== ELK3 (ETS domain-containing protein Elk-3), Homo sapiens [P41970] ==

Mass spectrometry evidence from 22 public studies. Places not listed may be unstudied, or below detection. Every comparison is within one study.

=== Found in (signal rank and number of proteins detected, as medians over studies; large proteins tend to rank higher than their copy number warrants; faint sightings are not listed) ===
* HUVEC — rank 4100 of 7300 (2 studies, 3900 to 4300)
* kidney endothelial cells — rank 4800 of 8500 (1 study)
* brain endothelial cells — rank 5000 of 8500 (1 study)
* aortic endothelial cells — rank 5200 of 8600 (1 study)
* lung endothelial cells — rank 5400 of 8500 (1 study)
* liver endothelial cells — rank 5400 of 8400 (1 study)
* iPSC-derived retinal pigment epithelium — rank 5200 of 7600 (1 study)

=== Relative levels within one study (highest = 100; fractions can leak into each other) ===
* SUP-B15 cells 100, COG-LL-355h cells 87, MHH-CALL-4 cells 79, HAL-01 cells 52, down to MOLT-16 cells 7

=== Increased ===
* human HMC3 microglial cells | Torin2 (24 h) vs DMSO | 1.8× (n=3)
* human IMR90 lung fibroblasts | 8 uM Bortezomib (4 h) vs untreated, proliferative cells | 1.6× (n=4)
* human IMR90 lung fibroblasts | 8 uM Bortezomib (4 h) vs untreated, senescent cells | 1.5× (n=4)
* human JMSU1 bladder cancer cells | erdafitinib-resistant vs parental | 4.4× (n=3)
* human SEM B-cell acute lymphoblastic leukemia cells carrying an auxin-inducible degron on CTCF | CTCF degradation by IAA (48 h) vs untreated | 1.3× (n=3)

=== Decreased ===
* human A375 melanoma cells | riboflavin-deficient vs 1 µM riboflavin medium, 144 h | quantified only in riboflavin 144 h (n=5)
* human A431 epidermoid carcinoma cells | gefitinib (48 h) vs untreated, both with BCL6 siRNA | 1.3× (n=3)
* proliferative early-passage human IMR90 lung fibroblasts | serum starvation (0.01% FBS, 1 day) vs complete medium | 2.1× (n=3)
* chronically BRAF-inhibitor adapted human K029A melanoma cells | pitavastatin (24 h) vs DMSO, in LacZ-expressing cells | 1.4× (n=3)
* human NCI-H1944 lung adenocarcinoma cells | IFN-γ (24 h) vs no IFN-γ, both with PTP4A1 siRNA | 1.5× (n=3)
* human NCI-H1944 lung adenocarcinoma cells | IFN-γ (48 h) vs no IFN-γ, both with PTP4A1 siRNA | 1.3× (n=3)
* human SH-SY5Y neuroblastoma cells | differentiation for 10 days vs undifferentiated, wild type | 2.4× (n=3)
* tissue-engineered human veins | reconditioning with whole blood vs decellularized | 1.3× (n=15)

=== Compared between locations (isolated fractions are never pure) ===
* Homo sapiens | blood outgrowth endothelial cells vs umbilical vein endothelial cells, both untreated | 4.2× lower (n=3)
* Homo sapiens CD4+ T cells | nucleus vs cytosol, resting cells | 2.1× higher (n=3)

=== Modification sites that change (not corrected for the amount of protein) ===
* S115 phosphorylation (P41970): human JMSU1 bladder cancer cells | erdafitinib-resistant vs parental | 7.2× higher (n=3)
* S115 phosphorylation (P41970): human ML-1 cells | 10% serum (10 min) vs untreated | 35× lower (n=4)
* S115 phosphorylation (P41970): human OVCAR-8 ovarian cancer cells | brigatinib (2.5 µM, 24 h) vs untreated | 1.4× lower (n=3)
* S173 phosphorylation (P41970): human JMSU1 bladder cancer cells | erdafitinib-resistant vs parental | 5.1× higher (n=3)
* S245 phosphorylation (P41970): human ML-1 cells | 10% serum (10 min) vs untreated | 9.6× lower (n=4)
* S247 phosphorylation (P41970): human A549 cells | HBSS starvation (1 h) vs fed DMEM | 4.3× lower (n=6)
* S250 phosphorylation (P41970): human cardiac myocytes (HCM) in culture | 10% serum (10 min) vs untreated | 3.1× higher (n=4)
* S250 phosphorylation (P41970): human ML-1 cells | 10% serum (10 min) vs untreated | 4× higher (n=4)
* S270 phosphorylation (P41970): human ML-1 cells | 10% serum (10 min) vs untreated | 3.9× higher (n=4)
* S396 phosphorylation (P41970): human HCT116 cells | Salmonella infection (30 min) vs uninfected | 1.8× lower (n=3)
* S396 phosphorylation (P41970): human OVCAR-8 ovarian cancer cells | brigatinib (2.5 µM, 24 h) vs untreated | 1.6× lower (n=3)
* S396 phosphorylation (P41970): human PANC-1 pancreatic carcinoma cells | vvDD-IL2 vaccinia virus infection vs mock | 1.8× lower (n=4)
* S396 phosphorylation (P41970): human RPE-1 retinal pigment epithelial cells | DYRK1A(WT)-SFB overexpression vs parental | 1.5× lower (n=4)
* S396 phosphorylation (P41970): human SW-480 colorectal adenocarcinoma cells | LB-100 (4 µM, 12 h) vs untreated | 2× lower (n=4)